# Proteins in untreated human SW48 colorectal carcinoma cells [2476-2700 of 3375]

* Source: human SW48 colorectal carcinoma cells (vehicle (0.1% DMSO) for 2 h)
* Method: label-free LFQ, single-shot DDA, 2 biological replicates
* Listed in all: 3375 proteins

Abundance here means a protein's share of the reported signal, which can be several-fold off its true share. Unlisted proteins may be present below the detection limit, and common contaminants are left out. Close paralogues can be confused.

NHLRC2: 17 ppm; USP4: 17 ppm; MAPRE2: 17 ppm; ZNF598: 17 ppm; MRPS17: 17 ppm; GALE: 17 ppm; SCAF8: 17 ppm; NIBAN1: 17 ppm, detected in 1 of 2; SETD3: 17 ppm; AP2A2: 17 ppm; SDAD1: 17 ppm; RCC1L: 17 ppm; SETD7: 17 ppm; BRD2: 16 ppm; GALM: 16 ppm, detected in 1 of 2; OS9: 16 ppm; RIOX2: 16 ppm, detected in 1 of 2; C5orf22: 16 ppm; MAPK13: 16 ppm; NUDT3: 16 ppm; PACSIN3: 16 ppm; FXR2: 16 ppm; SCAMP1: 16 ppm, detected in 1 of 2.
DUSP3: 16 ppm; RPF1: 16 ppm; UBL4A: 16 ppm, detected in 1 of 2; OVCA2: 16 ppm; DNAJA3: 16 ppm, detected in 1 of 2; ZNF428: 16 ppm; CD47: 16 ppm; POLR1B: 16 ppm; CUL5: 16 ppm; TTC27: 16 ppm; NFS1: 16 ppm; RUFY1: 16 ppm; FUCA1: 16 ppm; METTL3: 16 ppm; TBC1D10B: 16 ppm; PCCB: 16 ppm; STAT3: 16 ppm, detected in 1 of 2; NLE1: 16 ppm, detected in 1 of 2; TTC9C: 16 ppm; ZRANB2: 16 ppm, detected in 1 of 2; NFIC: 16 ppm; MTCH1: 16 ppm; YJU2: 16 ppm.
RNASEH2C: 16 ppm; RRP9: 16 ppm, detected in 1 of 2; NDRG2: 16 ppm; MYO5B: 16 ppm; POLE3: 16 ppm, detected in 1 of 2; MRPS7: 16 ppm, detected in 1 of 2; NAA35: 16 ppm; ALKBH5: 16 ppm; ITPR3: 16 ppm; STRBP: 16 ppm; HINT3: 16 ppm; EXOC1: 15 ppm; CCNK: 15 ppm; MRPS30: 15 ppm, detected in 1 of 2; DEF6: 15 ppm; RABGGTA: 15 ppm; OSGEP: 15 ppm, detected in 1 of 2; POLR1F: 15 ppm; ERGIC1: 15 ppm; NDUFV3: 15 ppm, detected in 1 of 2; HARS2: 15 ppm; STX12: 15 ppm; SUN1: 15 ppm.
PDS5B: 15 ppm; PDCD2L: 15 ppm; CHRAC1: 15 ppm; WASL: 15 ppm; BRAT1: 15 ppm, detected in 1 of 2; NUCKS1: 15 ppm; ARFIP2: 15 ppm; IGF2R: 15 ppm; C2CD5: 15 ppm; QTRT2: 15 ppm, detected in 1 of 2; PAIP1: 15 ppm, detected in 1 of 2; VCPIP1: 15 ppm; RPRD2: 15 ppm; SRPK2: 15 ppm; UBE3C: 15 ppm; KIAA2013: 15 ppm; LLPH: 15 ppm; PRTFDC1: 15 ppm, detected in 1 of 2; STX5: 15 ppm; GATD1: 15 ppm; SPCS3: 15 ppm, detected in 1 of 2; MRPL14: 15 ppm, detected in 1 of 2; PEX19: 15 ppm.
TRIAP1: 15 ppm; RNF214: 15 ppm; IRF2BPL: 15 ppm; CIAO2B: 15 ppm, detected in 1 of 2; TPX2: 15 ppm; DR1: 15 ppm; RER1: 14 ppm, detected in 1 of 2; RPAP3: 14 ppm; GTPBP1: 14 ppm; UBE4A: 14 ppm; TCEAL3: 14 ppm; BRCC3: 14 ppm; RABL6: 14 ppm; GOLM1: 14 ppm; EXOSC2: 14 ppm, detected in 1 of 2; NOL10: 14 ppm; ZNG1A/ZNG1C/ZNG1E/…: 14 ppm; ABCC1: 14 ppm; PTGR3: 14 ppm; KDM3B: 14 ppm, detected in 1 of 2; TOLLIP: 14 ppm, detected in 1 of 2; EIF4E2: 14 ppm; SPC24: 14 ppm, detected in 1 of 2.
MRPL22: 14 ppm; NCAPH: 14 ppm, detected in 1 of 2; WASF2: 14 ppm, detected in 1 of 2; BRK1: 14 ppm; ANKMY2: 14 ppm; TRMT1: 14 ppm; MRPL58: 14 ppm, detected in 1 of 2; TLE3: 14 ppm; BCAR1: 14 ppm; GRIPAP1: 14 ppm, detected in 1 of 2; RABGGTB: 14 ppm; SNTB1: 14 ppm; RAB5A: 14 ppm; ARHGAP5: 14 ppm; WTAP: 14 ppm; PRSS8: 14 ppm, detected in 1 of 2; UTP25: 14 ppm; PHAX: 14 ppm; BOD1L1: 14 ppm; FIBP: 14 ppm; RCOR1: 14 ppm; SEPTIN6: 14 ppm; NHEJ1: 14 ppm.
CASP7: 14 ppm; FAH: 14 ppm; TIMP1: 14 ppm, detected in 1 of 2; CPSF3: 14 ppm; EIF2B5: 14 ppm, detected in 1 of 2; NT5C: 14 ppm, detected in 1 of 2; ARMCX3: 14 ppm; TNIK: 14 ppm, detected in 1 of 2; ALG1: 14 ppm; MRPS6: 14 ppm; RBM33: 14 ppm; FOXRED1: 14 ppm; POLD3: 13 ppm; AKT1: 13 ppm; HSD17B12: 13 ppm, detected in 1 of 2; ABHD16A: 13 ppm; SUN2: 13 ppm, detected in 1 of 2; P3H1: 13 ppm; KPNA6: 13 ppm; EARS2: 13 ppm; BABAM1: 13 ppm; APOO: 13 ppm; ARHGAP35: 13 ppm.
NT5C2: 13 ppm, detected in 1 of 2; IRF2BP1: 13 ppm; SLC7A8: 13 ppm; ALAD: 13 ppm; TMEM106B: 13 ppm; PPWD1: 13 ppm; PHF14: 13 ppm; INTS3: 13 ppm; PRXL2A: 13 ppm; ARFGAP3: 13 ppm; CEP131: 13 ppm; STT3A: 13 ppm, detected in 1 of 2; CIB1: 13 ppm; FASTKD5: 13 ppm; ZFAND1: 13 ppm; NCBP2: 13 ppm, detected in 1 of 2; ATP2C1: 13 ppm; WAC: 13 ppm; SEPTIN3: 13 ppm; HLA-C: 13 ppm, detected in 1 of 2; DHRS1: 13 ppm; DTX3L: 13 ppm; SPOUT1: 13 ppm.
CHD1L: 13 ppm; HGFAC: 13 ppm; REPIN1: 13 ppm; KIF21A: 13 ppm; LUC7L: 13 ppm; PDP1: 13 ppm, detected in 1 of 2; SNX27: 13 ppm; PDCL3: 13 ppm; OSBPL3: 13 ppm; POLR2I: 13 ppm; CMC2: 13 ppm, detected in 1 of 2; RPIA: 13 ppm, detected in 1 of 2; DCUN1D3: 13 ppm; PIH1D1: 13 ppm, detected in 1 of 2; COQ8A: 13 ppm; GOLGA5: 13 ppm, detected in 1 of 2; SH3BP1: 13 ppm, detected in 1 of 2; NDUFS4: 13 ppm; TOM1L1: 13 ppm, detected in 1 of 2; GTF3C5: 13 ppm; GPSM1: 13 ppm, detected in 1 of 2; NDUFC2/NDUFC2-KCTD14: 13 ppm, detected in 1 of 2; POLB: 12 ppm.
AXIN2: 12 ppm; LUZP1: 12 ppm; ZFP91: 12 ppm; EFNB2: 12 ppm, detected in 1 of 2; DNAJC5: 12 ppm; ACBD5: 12 ppm; FCHO2: 12 ppm, detected in 1 of 2; RNF2: 12 ppm, detected in 1 of 2; RBBP5: 12 ppm; CHP1: 12 ppm; HELLS: 12 ppm, detected in 1 of 2; LRRC40: 12 ppm; CDH1: 12 ppm, detected in 1 of 2; UBE2H: 12 ppm, detected in 1 of 2; AACS: 12 ppm, detected in 1 of 2; POLR1H: 12 ppm; DHRS4/DHRS4L2: 12 ppm; DCTN3: 12 ppm, detected in 1 of 2.